# Metabolite changes in Turicimonas muris spent broth relative to sterile medium

Turicimonas muris is an asaccharolytic member of the Sutterellaceae (Betaproteobacteria) isolated from the mouse intestine. It was grown anaerobically in modified brain heart infusion broth to early plateau phase. Its supernatant was compared with uninoculated broth processed in the same way.

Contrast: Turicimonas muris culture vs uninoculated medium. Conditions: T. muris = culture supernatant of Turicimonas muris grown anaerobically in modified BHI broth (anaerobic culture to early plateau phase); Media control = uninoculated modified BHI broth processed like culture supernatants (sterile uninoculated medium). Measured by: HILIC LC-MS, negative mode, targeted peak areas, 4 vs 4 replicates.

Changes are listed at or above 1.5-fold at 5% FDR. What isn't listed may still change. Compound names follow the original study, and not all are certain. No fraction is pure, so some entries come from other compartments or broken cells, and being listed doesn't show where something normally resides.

Of 108 compounds tested, 5 were higher and 6 lower in “T. muris” than in “Media control”.

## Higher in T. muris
• Indolepyruvic acid — 5.9×, 4/4 agree
• Ketoleucine — 5.7×, 4/4 agree
• Succinic acid — 5.2×, 4/4 agree
• Fumaric acid — 4.1×, 4/4 agree
• 3-Methyl-2-oxovaleric acid — 4×, 2/2 agree

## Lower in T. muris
• Asparagine — 61×, 4/4 agree
• Aspartic acid — 28×, 4/4 agree
• N-Acetylaspartic acid — 6.9×, 4/4 agree
• Ferulic acid — 5.5×, 4/4 agree
• N-Acetylasparagine — 2.5×, 4/4 agree
• Hippuric acid — 1.7×, 4/4 agree

Asparagine and aspartate were heavily depleted while fumarate and succinate rose. This fits aspartate being converted to fumarate and then reduced to succinate for energy, a strategy suited to bacteria that do not ferment sugars. Relatively few other measured compounds changed.